## Farsa – Phenylalanine--tRNA ligase alpha subunit, Mus musculus (entries 1 to 222 of 445)

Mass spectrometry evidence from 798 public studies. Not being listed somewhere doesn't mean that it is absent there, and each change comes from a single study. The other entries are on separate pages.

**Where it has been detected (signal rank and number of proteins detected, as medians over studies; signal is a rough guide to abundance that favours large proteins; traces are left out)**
• spermatocytes | no. 290 of 7000 (1 study)
• LM3 cells | no. 380 of 5800 (1 study)
• reticulocytes | no. 250 of 2000 (1 study)
• iKras PDAC cells | no. 410 of 5100 (1 study)
• fetal liver HSPCs | no. 380 of 3800 (1 study)
• spermatogonia | no. 480 of 5900 (2 studies, 390 to 580)
• blood progenitor cells | no. 610 of 8300 (1 study)
• forebrain excitatory neurons | no. 500 of 4700 (1 study)
• round spermatids | no. 570 of 6100 (2 studies, 350 to 800)
• lacrimal gland | no. 280 of 1500 (1 study)
• Ba/F3 cells | no. 540 of 4900 (3 studies, 420 to 610)
• pancreas | no. 540 of 4800 (4 studies, 520 to 580)
• BV-2 cells | no. 620 of 6000 (5 studies, 410 to 790)
• gastruloids | no. 580 of 5000 (1 study)
• hippocampal CA pyramidal cell layer | no. 500 of 3800 (1 study)
• fibroblasts | no. 670 of 6400 (2 studies, 600 to 740)
• preCFU-E bone marrow progenitors | no. 560 of 4400 (1 study)
• embryonic stem cells | no. 600 of 4900 (26 studies, middle half 500 to 830)
• Paneth cells (Mus musculus with Salmonella enterica) | no. 580 of 4600 (1 study)
• dentate gyrus granule cell layer | no. 540 of 3700 (1 study)
• AML cells | no. 670 of 5600 (1 study)
• Paneth cells | no. 610 of 4600 (1 study)
• pericytes | no. 640 of 5000 (1 study)
• MutuDC cells | no. 730 of 6400 (1 study)
• mast cells | no. 740 of 6600 (1 study)
• small cell lung cancer cells | no. 690 of 5700 (1 study)
• preosteoclasts | no. 680 of 5600 (1 study)
• hepatoma cells | no. 850 of 8600 (1 study)
• NSC-34 cells | no. 740 of 6300 (1 study)
• activated B cells | no. 820 of 7800 (2 studies, 660 to 980)
• CD8+ T cells | no. 760 of 6500 (15 studies, middle half 610 to 1000)
• Hoxb8 progenitor cells | no. 650 of 4800 (1 study)
• osteoclasts | no. 560 of 3400 (1 study)
• anterior presomitic mesoderm | no. 830 of 7500 (1 study)
• cytotoxic T cells | no. 790 of 6600 (5 studies, 630 to 990)
• N9 microglia | no. 780 of 6300 (1 study)
• dorsal root ganglion | no. 870 of 7900 (3 studies, 420 to 920)
• pluripotent stem cells | no. 830 of 7000 (1 study)
• pancreatic cancer organoids | no. 710 of 5100 (1 study)
• somites | no. 860 of 7500 (1 study)
• B16 cells | no. 750 of 5600 (1 study)
• immortalized bone marrow-derived macrophages | no. 670 of 4400 (5 studies, 460 to 1000)
• neuroblastoma tumor | no. 920 of 8200 (2 studies, 810 to 1000)
• posterior presomitic mesoderm | no. 870 of 7400 (1 study)
• head | no. 790 of 5800 (1 study)
• IMG microglial cells | no. 910 of 7700 (2 studies, 880 to 950)
• preMegE bone marrow progenitors | no. 680 of 4200 (1 study)
• B cells | no. 860 of 6800 (2 studies, 830 to 890)
• embryonic cerebral cortex | no. 830 of 6200 (2 studies, 430 to 1200)
• NCU10K cells | no. 660 of 3600 (1 study)
• C2C12 cells | no. 860 of 6100 (2 studies, 730 to 980)
• RAW264.7 cells | no. 770 of 4900 (5 studies, 410 to 1000)
• lymph node T cells | no. 920 of 7000 (1 study)
• testis | no. 760 of 4800 (10 studies, middle half 490 to 860)
• activated CD4+ T cells | no. 760 of 4600 (2 studies, 600 to 910)
• skin fibroblasts | no. 820 of 5400 (1 study)
• spleen B cells | no. 860 of 5900 (2 studies, 820 to 900)
• primary neurons | no. 800 of 5000 (2 studies, 590 to 1000)
• intestine | no. 980 of 7600 (3 studies, 800 to 3000)
• neocortex | no. 810 of 5100 (1 study)
• Th17 cells | no. 770 of 4600 (2 studies, 480 to 1000)
• KPK cells | no. 690 of 3700 (1 study)
• neural retina | no. 900 of 6200 (2 studies, 790 to 1000)
• cancer-associated fibroblasts | no. 850 of 5500 (1 study)
• pancreatic epithelial cells | no. 840 of 5400 (1 study)
• BMA3.1A7 cells | no. 850 of 5500 (1 study)
• submandibular gland | no. 710 of 3900 (1 study)
• LLC cells | no. 850 of 5500 (1 study)
• T-cell blasts | no. 740 of 4100 (1 study)
• KP-1 cells | no. 700 of 3600 (1 study)
• immortalized macrophages | no. 690 of 3400 (2 studies, 590 to 790)
• CD4+ T cells | no. 920 of 6100 (9 studies, middle half 860 to 1000)
• reprogrammed hepatocytes | no. 740 of 3800 (1 study)
• thymus | no. 1100 of 7800 (3 studies, 710 to 1600)
• 3T3-L1 adipocytes | no. 650 of 3000 (1 study)
• retinal progenitor cells | no. 820 of 4700 (1 study)
• spinal cord neural stem cells | no. 880 of 5400 (1 study)
• frontal cortex | no. 890 of 5400 (2 studies, 660 to 1100)
• E0771 cells | no. 940 of 6000 (1 study)
• mIMCD-3 cells | no. 870 of 5100 (2 studies, 850 to 890)
• CLU177 cells | no. 790 of 4100 (1 study)
• MEF cells | no. 880 of 5100 (1 study)
• cultured hippocampal neurons | no. 820 of 4400 (1 study)
• bEnd.3 cells | no. 900 of 5300 (2 studies, 590 to 1200)
• lung fibroblasts | no. 1000 of 7100 (1 study)
• kidney tubules | no. 970 of 6100 (2 studies, 910 to 1000)
• naive CD4+ T cells | no. 740 of 3500 (4 studies, 460 to 1200)
• cortical neurons | no. 910 of 5200 (8 studies, middle half 870 to 1000)
• neural progenitor cells | no. 860 of 4600 (2 studies, 790 to 930)
• granulosa cells | no. 720 of 3200 (1 study)
• cultured microglia | no. 1100 of 7000 (1 study)
• blastocyst | no. 830 of 4200 (5 studies, 650 to 910)
• lens | no. 720 of 3100 (2 studies)
• NIH-3T3 cells | no. 880 of 4600 (8 studies, middle half 820 to 970)
• tenocytes | no. 1000 of 6200 (1 study)
• calvarial osteoblasts | no. 910 of 4800 (1 study)
• bone marrow monocytes | no. 840 of 4100 (1 study)
• lung tumor | no. 930 of 5000 (2 studies, 820 to 1000)
• inhibitory forebrain neurons | no. 810 of 3800 (1 study)
• spinal cord stem cell cultures | no. 930 of 4900 (1 study)
• cortical neurons (Mus musculus with West Nile virus) | no. 930 of 4800 (1 study)
• bone marrow pro/pre-B cells | no. 870 of 4200 (1 study)
• neural stem cells | no. 860 of 4000 (3 studies, 630 to 1200)
• retina | no. 760 of 3100 (15 studies, middle half 610 to 1100)
• spleen | no. 1100 of 6300 (12 studies, middle half 790 to 1200)
• primary myoblasts | no. 980 of 5000 (2 studies, 810 to 1200)
• AML12 cells | no. 890 of 4100 (3 studies, 650 to 1100)
• naive CD8+ T cells | no. 960 of 4700 (2 studies, 700 to 1200)
• macrophages | no. 1000 of 5500 (2 studies, 870 to 1200)
• CT26 cells | no. 640 of 2100 (1 study)
• lens fiber cells | no. 680 of 2300 (1 study)
• spleen T cells | no. 820 of 3300 (1 study)
• intestinal organoids | no. 960 of 4600 (3 studies, 810 to 1200)
• small intestine | no. 1100 of 6000 (2 studies, 340 to 1900)
• kidney medullary cells | no. 920 of 4200 (1 study)
• pancreatic islets | no. 1100 of 5700 (6 studies, 520 to 1700)
• J774A.1 cells | no. 1100 of 5900 (1 study)
• distal colon | no. 1100 of 6000 (1 study)
• Th2 cells | no. 1200 of 7200 (2 studies, 1200 to 1300)
• hippocampal slice culture | no. 610 of 1800 (1 study)
• Pfa1 cells | no. 930 of 4100 (1 study)
• marginal zone B cells | no. 1000 of 4900 (1 study)
• large intestine | no. 1300 of 7300 (1 study)
• 8-cell embryo | no. 920 of 3900 (2 studies, 810 to 1000)
• Neuro-2a cells | no. 1100 of 5200 (4 studies, 870 to 1500)
• late 2-cell embryo | no. 1100 of 5200 (2 studies, 920 to 1200)
• splenic marginal zone B cells | no. 1000 of 4900 (1 study)
• prostate | no. 820 of 3100 (2 studies, 700 to 940)
• liver | no. 1000 of 4800 (89 studies, middle half 850 to 1300)
• ML-1 cells | no. 1300 of 7000 (1 study)
• cortico-hippocampal neurons | no. 930 of 3800 (1 study)
• proximal colon | no. 1200 of 5900 (1 study)
• embryo | no. 1100 of 5400 (2 studies, 710 to 1500)
• Hoxb8-FL cells | no. 780 of 2600 (1 study)
• cortical cultures (Mus musculus with Human alphaherpesvirus 1) | no. 980 of 4100 (1 study)
• bone marrow | no. 1000 of 4400 (4 studies, 720 to 1400)
• pancreatic cancer cells | no. 1300 of 7100 (1 study)
• hippocampal neurons | no. 1300 of 7300 (2 studies, 1000 to 1600)
• cardiac outflow tract | no. 1200 of 6200 (1 study)
• RAW264.7 cells (Mus musculus with Streptococcus suis) | no. 830 of 2800 (1 study)
• activated splenocytes | no. 1100 of 5000 (1 study)
• cortical thymic epithelial cells | no. 850 of 2900 (1 study)
• hematopoietic progenitor cells | no. 1300 of 6600 (1 study)
• MIN6 cells | no. 1200 of 5600 (2 studies, 930 to 1400)
• CGR8 cells | no. 1200 of 6000 (1 study)
• late 1-cell embryo | no. 1200 of 5200 (2 studies, 1100 to 1200)
• peritoneal macrophages | no. 1300 of 6800 (1 study)
• forepaw | no. 940 of 3500 (1 study)
• morula | no. 910 of 3300 (3 studies, 850 to 2200)
• Hoxb8-derived neutrophils | no. 1000 of 3900 (1 study)
• jejunum | no. 1300 of 6700 (2 studies, 1200 to 1400)
• hepatocytes | no. 1300 of 6600 (3 studies, 890 to 2000)
• kidney glomerulus | no. 1500 of 8800 (1 study)
• leukemia stem cells | no. 1300 of 6100 (2 studies, 960 to 1500)
• γδT17 cells | no. 1300 of 6100 (1 study)
• dentate gyrus | no. 1000 of 3800 (2 studies, 700 to 1300)
• embryonic fibroblasts | no. 1100 of 4800 (26 studies, middle half 920 to 1400)
• MH22a cells | no. 1300 of 6300 (1 study)
• hypothalamus | no. 1300 of 6000 (7 studies, 1000 to 1800)
• spinal cord macrophages | no. 1500 of 8400 (1 study)
• alveolar macrophages | no. 1000 of 4000 (1 study)
• muscle | no. 980 of 3500 (2 studies, 960 to 1000)
• MII oocytes | no. 1200 of 5200 (3 studies, 1000 to 1300)
• cortical astrocytes | no. 1300 of 6500 (1 study)
• T cells | no. 1200 of 5100 (4 studies, 630 to 1500)
• cardiomyocytes | no. 1300 of 5800 (2 studies, 1200 to 1300)
• pulmonary artery smooth muscle cells | no. 790 of 2200 (1 study)
• mini-oocytes | no. 1300 of 6000 (1 study)
• ileum | no. 1000 of 3800 (2 studies, 1000 to 1100)
• microglia | no. 1300 of 5600 (10 studies, middle half 1100 to 1600)
• activated T cells | no. 810 of 2300 (1 study)
• liver-recruited macrophages | no. 1200 of 4600 (1 study)
• splenic red pulp macrophages | no. 1400 of 6400 (1 study)
• B16-F10 cells | no. 1500 of 7400 (1 study)
• embryo head | no. 1500 of 7400 (1 study)
• muscle satellite cells | no. 890 of 2700 (1 study)
• lung adenocarcinoma cells | no. 1300 of 5500 (1 study)
• heart left ventricle | no. 1100 of 4200 (5 studies, 820 to 1200)
• ear dermis | no. 780 of 2000 (1 study)
• thoracic aorta | no. 1600 of 7900 (1 study)
• mammary tumor cells | no. 920 of 2800 (2 studies, 890 to 950)
• thalamus | no. 1600 of 8800 (1 study)
• liver endothelial cells | no. 1100 of 4100 (1 study)
• midbrain | no. 1300 of 5100 (1 study)
• brain endothelial cells | no. 1200 of 4300 (5 studies, 1100 to 2000)
• diaphragm | no. 1400 of 6100 (1 study)
• peritoneal exudate cells | no. 1200 of 4700 (1 study)
• natural killer cells | no. 1200 of 4600 (1 study)
• pre-B cells | no. 980 of 3000 (2 studies, 760 to 1200)
• alveolar type 2 cells | no. 1100 of 3700 (1 study)
• RIL-175 cells | no. 780 of 1900 (1 study)
• ovary | no. 1500 of 6900 (2 studies, 1300 to 1700)
• bone marrow-derived macrophages | no. 1100 of 3600 (13 studies, middle half 770 to 1300)
• bone marrow-derived dendritic cells | no. 970 of 2900 (2 studies, 950 to 990)
• cortical projection neurons | no. 680 of 1400 (1 study)
• back skin dermis | no. 780 of 1900 (1 study)
• olfactory bulb | no. 1100 of 3600 (3 studies, 750 to 1900)
• tail tendon | no. 880 of 2300 (1 study)
• EpH4 cells | no. 770 of 1800 (1 study)
• C2C12 myoblasts | no. 760 of 1700 (1 study)
• MPC3 cells | no. 930 of 2500 (1 study)
• back skin | no. 1100 of 3600 (1 study)
• 4-cell embryo | no. 1100 of 3600 (2 studies)
• sublingual gland | no. 1200 of 3900 (1 study)
• gastric epithelial cells | no. 1200 of 4400 (1 study)
• Pfa1 embryonic fibroblasts | no. 820 of 1900 (1 study)
• gonadal white adipocytes | no. 1600 of 7600 (1 study)
• glomerular endothelial cells | no. 1200 of 4000 (1 study)
• kidney | no. 1400 of 5100 (23 studies, middle half 1100 to 1600)
• cortical cultures | no. 1200 of 4200 (1 study)
• bone marrow-derived dendritic cells (Mus musculus with Murine coronavirus) | no. 980 of 2600 (1 study)
• forearm bone | no. 1500 of 6400 (1 study)
• muscle stem cells | no. 1500 of 5900 (2 studies, 1200 to 1800)
• gonadal adipose tissue | no. 1600 of 6400 (1 study)
• colon epithelial cells | no. 1300 of 4700 (5 studies, 690 to 2100)
• striatum | no. 1400 of 5400 (8 studies, middle half 1100 to 2000)
• cerebral cortex | no. 1400 of 4800 (14 studies, middle half 1100 to 1600)
• triceps brachii muscle | no. 880 of 2000 (1 study)
• femur | no. 1600 of 6200 (1 study)
• stomach | no. 1800 of 7700 (3 studies, 1400 to 1900)
• left atrium | no. 1500 of 5300 (2 studies, 1300 to 1600)
• epididymal white adipose tissue | no. 1500 of 5500 (4 studies, 1100 to 2300)